== SORD – Sorbitol dehydrogenase in Felis catus ==

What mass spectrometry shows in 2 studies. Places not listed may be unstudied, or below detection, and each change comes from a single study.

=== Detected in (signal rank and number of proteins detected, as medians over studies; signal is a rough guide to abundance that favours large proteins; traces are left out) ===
• renal cortex: #220 of 2600 (1 study)
• renal medulla: #260 of 2400 (1 study)
• adipose tissue: #130 of 350 (1 study)
• connective tissue: #400 of 1800 (1 study)
• skeletal muscle: #850 of 2100 (1 study)